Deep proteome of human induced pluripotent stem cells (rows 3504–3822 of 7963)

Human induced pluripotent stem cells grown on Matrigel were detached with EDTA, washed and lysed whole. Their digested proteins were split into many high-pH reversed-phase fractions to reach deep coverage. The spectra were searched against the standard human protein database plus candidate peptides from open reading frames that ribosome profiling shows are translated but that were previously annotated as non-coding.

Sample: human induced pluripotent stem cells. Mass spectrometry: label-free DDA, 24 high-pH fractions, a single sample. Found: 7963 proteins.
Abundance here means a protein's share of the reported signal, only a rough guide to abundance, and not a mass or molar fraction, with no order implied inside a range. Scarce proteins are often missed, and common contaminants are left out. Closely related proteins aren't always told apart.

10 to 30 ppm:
gene	protein
ABHD11	sn-1-specific diacylglycerol lipase ABHD11
ABL1	Tyrosine-protein kinase ABL1
ACOT9	Acyl-coenzyme A thioesterase 9, mitochondrial
ACTBL2	Beta-actin-like protein 2
ACTR5	Actin-related protein 5
ACTR8	Actin-related protein 8
ADGRV1	Adhesion G-protein coupled receptor V1
AEBP2	Zinc finger protein AEBP2
AGMAT	Guanidino acid hydrolase, mitochondrial
AGPAT4	1-acyl-sn-glycerol-3-phosphate acyltransferase delta
AHDC1	Transcription factor Gibbin
AK1	Adenylate kinase isoenzyme 1
ALDH16A1	Aldehyde dehydrogenase family 16 member A1
ALG11	GDP-Man:Man(3)GlcNAc(2)-PP-Dol alpha-1,2-mannosyltransferase
ALKBH5	RNA demethylase ALKBH5
ALKBH7	Alpha-ketoglutarate-dependent dioxygenase alkB homolog 7, mitochondrial
ALKBH8	tRNA (carboxymethyluridine(34)-5-O)-methyltransferase ALKBH8
ANXA4	Annexin A4
AP1AR	AP-1 complex-associated regulatory protein
AP3S1	AP-3 complex subunit sigma-1
AP3S2	AP-3 complex subunit sigma-2
APOL2	Apolipoprotein L2
APTX	Aprataxin
ARHGAP19	Rho GTPase-activating protein 19
ARL2	ADP-ribosylation factor-like protein 2
ARMCX1	Armadillo repeat-containing X-linked protein 1
ARPP19	cAMP-regulated phosphoprotein 19
ASB6	Ankyrin repeat and SOCS box protein 6
ASCC1	Activating signal cointegrator 1 complex subunit 1
ASS1	Argininosuccinate synthase
ATP6V1H	V-type proton ATPase subunit H
BABAM1	BRISC and BRCA1-A complex member 1
BAG1	BAG family molecular chaperone regulator 1
BCAM	Basal cell adhesion molecule
BICD1	Protein bicaudal D homolog 1
BICD2	Protein bicaudal D homolog 2
BIN1	Myc box-dependent-interacting protein 1
BOLA1	BolA-like protein 1
BROX	BRO1 domain-containing protein BROX
BSDC1	BSD domain-containing protein 1
C11orf98	Uncharacterized protein C11orf98
C2orf69	Mitochondrial protein C2orf69
C6orf132	Uncharacterized protein C6orf132
CABIN1	Calcineurin-binding protein cabin-1
CBX5	Chromobox protein homolog 5
CC2D1A	Coiled-coil and C2 domain-containing protein 1A
CCDC137	Coiled-coil domain-containing protein 137
CCDC59	Thyroid transcription factor 1-associated protein 26
CCDC90B	Coiled-coil domain-containing protein 90B, mitochondrial
CCNH	Cyclin-H
CDCA7	Cell division cycle-associated protein 7
CDK6	Cyclin-dependent kinase 6
CDK8	Cyclin-dependent kinase 8
CEP85	Centrosomal protein of 85 kDa
CHKA	Choline kinase alpha
CHML	Rab proteins geranylgeranyltransferase component A 2
CLIP2	CAP-Gly domain-containing linker protein 2
CLPP	ATP-dependent Clp protease proteolytic subunit, mitochondrial
CMAS	N-acylneuraminate cytidylyltransferase
CNBP	CCHC-type zinc finger nucleic acid binding protein
CNOT11	CCR4-NOT transcription complex subunit 11
COA1	Cytochrome c oxidase assembly factor 1 homolog
COBL	Protein cordon-bleu
COQ8B	Atypical kinase COQ8B, mitochondrial
COX5B	Cytochrome c oxidase subunit 5B, mitochondrial
CRYBG1	Beta/gamma crystallin domain-containing protein 1
CSNK1G3	Casein kinase I isoform gamma-3
CSRP2	Cysteine and glycine-rich protein 2
CSTF2	Cleavage stimulation factor subunit 2
CTSV	Cathepsin L2
CUTA	Protein CutA
DAGLB	Diacylglycerol lipase-beta
DCAF11	DDB1- and CUL4-associated factor 11
DCAF16	DDB1- and CUL4-associated factor 16
DDB2	DNA damage-binding protein 2
DDR1	Epithelial discoidin domain-containing receptor 1
DDRGK1	DDRGK domain-containing protein 1
DHFR	Dihydrofolate reductase
DHX34	Probable ATP-dependent RNA helicase DHX34
DIAPH2	Protein diaphanous homolog 2
DPYSL4	Dihydropyrimidinase-related protein 4
DPYSL5	Dihydropyrimidinase-related protein 5
DYNLRB1	Dynein light chain roadblock-type 1
DZIP3	E3 ubiquitin-protein ligase DZIP3
EEF1A2	Elongation factor 1-alpha 2
EIF4EBP1	Eukaryotic translation initiation factor 4E-binding protein 1
ELOB	Elongin-B
EMC3	ER membrane protein complex subunit 3
EPB41L5	Band 4.1-like protein 5
EPM2AIP1	EPM2A-interacting protein 1
ERAP1	Endoplasmic reticulum aminopeptidase 1
ERLIN1	Erlin-1
FABP3	Fatty acid-binding protein, heart
FAM83H	Protein FAM83H
FAM91A1	Protein FAM91A1
FBXL12	F-box/LRR-repeat protein 12
FHIP2A	FHF complex subunit HOOK interacting protein 2A
FOXK1	Forkhead box protein K1
FTSJ1	tRNA (cytidine(32)/guanosine(34)-2'-O)-methyltransferase
FXR2	RNA-binding protein FXR2
GALNT2	Polypeptide N-acetylgalactosaminyltransferase 2
GDAP1L1	Ganglioside-induced differentiation-associated protein 1-like 1
GFM2	Ribosome-releasing factor 2, mitochondrial
GLUL	Glutamine synthetase
GMNN	Geminin
GMPR2	GMP reductase 2
GNE	Bifunctional UDP-N-acetylglucosamine 2-epimerase/N-acetylmannosamine kinase
GNPNAT1	Glucosamine 6-phosphate N-acetyltransferase
GNS	N-acetylglucosamine-6-sulfatase
GOSR1	Golgi SNAP receptor complex member 1
GPAA1	GPI-anchor transamidase component GPAA1
GPALPP1	GPALPP motifs-containing protein 1
GPX7	Glutathione peroxidase 7
GUF1	Translation factor GUF1, mitochondrial
GYG2	Glycogenin-2
HAUS3	HAUS augmin-like complex subunit 3
HDAC1	Histone deacetylase 1
HDAC3	Histone deacetylase 3
HEBP1	Heme-binding protein 1
HERC1	Probable E3 ubiquitin-protein ligase HERC1
HERC5	E3 ISG15--protein ligase HERC5
HEXIM1	Protein HEXIM1
HIKESHI	Protein Hikeshi
HINT2	Adenosine 5'-monophosphoramidase HINT2
HM13	Signal peptide peptidase
HP1BP3	Heterochromatin protein 1-binding protein 3
HPS3	BLOC-2 complex member HPS3
HPS6	BLOC-2 complex member HPS6
HSDL2	Hydroxysteroid dehydrogenase-like protein 2
HUS1	Checkpoint protein HUS1
IFRD2	Interferon-related developmental regulator 2
IGSF1	Immunoglobulin superfamily member 1
INTS10	Integrator complex subunit 10
IQSEC1	IQ motif and SEC7 domain-containing protein 1
ITGAV	Integrin alpha-V
JADE1	Protein Jade-1
KANSL1	KAT8 regulatory NSL complex subunit 1
KCTD3	BTB/POZ domain-containing protein KCTD3
KIAA2013	Uncharacterized protein KIAA2013
KIF13B	Kinesin-like protein KIF13B
KLHDC4	Kelch domain-containing protein 4
LANCL2	LanC-like protein 2
LARGE2	Xylosyl- and glucuronyltransferase LARGE2
LDLR	Low-density lipoprotein receptor
LRRC1	Leucine-rich repeat-containing protein 1
LRSAM1	E3 ubiquitin-protein ligase LRSAM1
MAPK7	Mitogen-activated protein kinase 7
MARK3	MAP/microtubule affinity-regulating kinase 3
MAVS	Mitochondrial antiviral-signaling protein
METTL16	RNA N(6)-adenosine-methyltransferase METTL16
MNAT1	CDK-activating kinase assembly factor MAT1
MOCS3	Adenylyltransferase and sulfurtransferase MOCS3
MORC2	ATPase MORC2
MOSPD2	Motile sperm domain-containing protein 2
MRFAP1	MORF4 family-associated protein 1
MRPL15	Large ribosomal subunit protein uL15m
MRPL23	Large ribosomal subunit protein uL23m
MRPL45	Large ribosomal subunit protein mL45
MTF2	Metal-response element-binding transcription factor 2
MTIF3	Translation initiation factor IF-3, mitochondrial
MTMR6	Phosphatidylinositol-3,5-bisphosphate 3-phosphatase MTMR6
MVK	Mevalonate kinase
MYD88	Myeloid differentiation primary response protein MyD88
MYO1E	Unconventional myosin-Ie
NAPG	Gamma-soluble NSF attachment protein
NARF	Nuclear prelamin A recognition factor
NBEA	Neurobeachin
NDUFAF1	Complex I intermediate-associated protein 30, mitochondrial
NDUFAF6	NADH dehydrogenase (ubiquinone) complex I, assembly factor 6
NEFM	Neurofilament medium polypeptide
NEK9	Serine/threonine-protein kinase Nek9
NGLY1	Peptide-N(4)-(N-acetyl-beta-glucosaminyl)asparagine amidase
NHERF2	Na(+)/H(+) exchange regulatory cofactor NHE-RF2
NIBAN1	Protein Niban 1
NMRAL1	NmrA-like family domain-containing protein 1
NOTCH1	Neurogenic locus notch homolog protein 1
NQO2	Ribosyldihydronicotinamide dehydrogenase [quinone]
NRBF2	Nuclear receptor-binding factor 2
NSD1	Histone-lysine N-methyltransferase, H3 lysine-36 specific
NSMCE4A	Non-structural maintenance of chromosomes element 4 homolog A
NUDCD3	NudC domain-containing protein 3
NUDT4	Diphosphoinositol polyphosphate phosphohydrolase 2
NUP42	Nucleoporin NUP42
OBSCN	Obscurin
OPLAH	5-oxoprolinase
OSBPL2	Oxysterol-binding protein-related protein 2
PALLD	Palladin
PATL1	Protein PAT1 homolog 1
PAXBP1	PAX3- and PAX7-binding protein 1
PAXIP1	PAX-interacting protein 1
PCIF1	mRNA (2'-O-methyladenosine-N(6)-)-methyltransferase
PDPK1/PDPK2P	3-phosphoinositide-dependent protein kinase 1
PEX3	Peroxisomal biogenesis factor 3
PHRF1	PHD and RING finger domain-containing protein 1
PIK3R2	Phosphatidylinositol 3-kinase regulatory subunit beta
PIKFYVE	1-phosphatidylinositol 3-phosphate 5-kinase
PIP5K1A	Phosphatidylinositol 4-phosphate 5-kinase type-1 alpha
PJA2	E3 ubiquitin-protein ligase Praja-2
PLXNA1	Plexin-A1
PLXNB2	Plexin-B2
PNPLA6	Patatin-like phospholipase domain-containing protein 6
POLR2L	DNA-directed RNA polymerases I, II, and III subunit RPABC5
POLR3G	DNA-directed RNA polymerase III subunit RPC7
PPM1F	Protein phosphatase 1F
PPP2R1B	Serine/threonine-protein phosphatase 2A 65 kDa regulatory subunit A beta isoform
PRDM14	PR domain zinc finger protein 14
PRKAR2B	cAMP-dependent protein kinase type II-beta regulatory subunit
PROM1	Prominin-1
PRPSAP1	Phosphoribosyl pyrophosphate synthase-associated protein 1
PRSS8	Prostasin
PSMB4	Proteasome subunit beta type-4
PTCD2	Pentatricopeptide repeat-containing protein 2, mitochondrial
PTPN9	Tyrosine-protein phosphatase non-receptor type 9
R3HCC1L	Coiled-coil domain-containing protein R3HCC1L
RAB8B	Ras-related protein Rab-8B
RABEP1	Rab GTPase-binding effector protein 1
RAD17	Cell cycle checkpoint protein RAD17
RAF1	RAF proto-oncogene serine/threonine-protein kinase
RANBP9	Ran-binding protein 9
RAPH1	Ras-associated and pleckstrin homology domains-containing protein 1
RAVER2	Ribonucleoprotein PTB-binding 2
RB1CC1	RB1-inducible coiled-coil protein 1
RFC2	Replication factor C subunit 2
RFX1	MHC class II regulatory factor RFX1
RMND5A	E3 ubiquitin-protein transferase RMND5A
RNASEH1	Ribonuclease H1
RPP25L	Ribonuclease P protein subunit p25-like protein
RPUSD2	Pseudouridylate synthase RPUSD2
RRP36	Ribosomal RNA processing protein 36 homolog
RTCA	RNA 3'-terminal phosphate cyclase
RTN4IP1	NAD(P)H oxidoreductase RTN4IP1, mitochondrial
S100A4	Protein S100-A4
SAP30BP	SAP30-binding protein
SASH1	SAM and SH3 domain-containing protein 1
SCAI	Protein SCAI
SEMA4D	Semaphorin-4D
SERPINB6	Serpin B6
SETX	Probable helicase senataxin
SGPL1	Sphingosine-1-phosphate lyase 1
SHOC2	Leucine-rich repeat protein SHOC-2
SHROOM3	Protein Shroom3
SIKE1	Suppressor of IKBKE 1
SINHCAF	SIN3-HDAC complex-associated factor
SLC25A12	Electrogenic aspartate/glutamate antiporter SLC25A12, mitochondrial
SLC27A2	Long-chain fatty acid transport protein 2
SLC33A1	Acetyl-coenzyme A transporter 1
SLC38A9	Neutral amino acid transporter 9
SLC39A7	Zinc transporter SLC39A7
SLC5A6	Sodium-dependent multivitamin transporter
SNRPC	U1 small nuclear ribonucleoprotein C
SPAG7	Sperm-associated antigen 7
SPC25	Kinetochore protein Spc25
STAMBP	STAM-binding protein
STX17	Syntaxin-17
SUB1	Activated RNA polymerase II transcriptional coactivator p15
SURF4	Surfeit locus protein 4
SYN1	Synapsin-1
TAB2	TGF-beta-activated kinase 1 and MAP3K7-binding protein 2
TAMM41	Phosphatidate cytidylyltransferase, mitochondrial
TBC1D22A	TBC1 domain family member 22A
TCAF1	TRPM8 channel-associated factor 1
TCEAL4	Transcription elongation factor A protein-like 4
TCF3	Transcription factor E2-alpha
TCF7L1	Transcription factor 7-like 1
THAP12	52 kDa repressor of the inhibitor of the protein kinase
THNSL1	Threonine synthase-like 1
TIMM8B	Mitochondrial import inner membrane translocase subunit Tim8 B
TK1	Thymidine kinase, cytosolic
TMED4	Transmembrane emp24 domain-containing protein 4
TMEM131	Transmembrane protein 131
TOMM34	Mitochondrial import receptor subunit TOM34
TOMM40L	Mitochondrial import receptor subunit TOM40B
TOMM5	Mitochondrial import receptor subunit TOM5 homolog
TOR1A	Torsin-1A
TOR1AIP1	Torsin-1A-interacting protein 1
TP53BP2	Apoptosis-stimulating of p53 protein 2
TRAPPC12	Trafficking protein particle complex subunit 12
TRAPPC4	Trafficking protein particle complex subunit 4
TRIM26	Tripartite motif-containing protein 26
TRIM27	Zinc finger protein RFP
TRMT61B	tRNA (adenine(58)-N(1))-methyltransferase, mitochondrial
TTC39C	Tetratricopeptide repeat protein 39C
TTC5	Tetratricopeptide repeat protein 5
TUBGCP5	Gamma-tubulin complex component 5
TUBGCP6	Gamma-tubulin complex component 6
TXNL4A	Thioredoxin-like protein 4A
TYW1	S-adenosyl-L-methionine-dependent tRNA 4-demethylwyosine synthase TYW1
UBE2A	Ubiquitin-conjugating enzyme E2 A
UBE2D2/UBE2D3	Ubiquitin-conjugating enzyme E2 D2
UBE2M	NEDD8-conjugating enzyme Ubc12
UGT3A2	UDP-glucuronosyltransferase 3A2
UNC13B	Protein unc-13 homolog B
USP25	Ubiquitin carboxyl-terminal hydrolase 25
VAV2	Guanine nucleotide exchange factor VAV2
VEZT	Vezatin
VIPAS39	Spermatogenesis-defective protein 39 homolog
VPS13B	Intermembrane lipid transfer protein VPS13B
VPS72	Vacuolar protein sorting-associated protein 72 homolog
WASF1	Actin-binding protein WASF1
WASL	Actin nucleation-promoting factor WASL
WDCP	WD repeat and coiled-coil-containing protein
WDR11	WD repeat-containing protein 11
WDR24	GATOR2 complex protein WDR24
WDR4	tRNA (guanine-N(7)-)-methyltransferase non-catalytic subunit WDR4
WDR7	WD repeat-containing protein 7
WDR70	WD repeat-containing protein 70
WNK2	Serine/threonine-protein kinase WNK2
YIPF6	Protein YIPF6
YTHDF1	YTH domain-containing family protein 1
ZBTB2	Zinc finger and BTB domain-containing protein 2
ZC3H18	Zinc finger CCCH domain-containing protein 18
ZFAT	Zinc finger protein ZFAT
ZFHX2	Zinc finger homeobox protein 2
ZNF318	Zinc finger protein 318
ZNF581	Zinc finger protein 581
ZNF770	Zinc finger protein 770
ZNF8	Zinc finger protein 8
ZNF90	Zinc finger protein 90
ZZEF1	Zinc finger ZZ-type and EF-hand domain-containing protein 1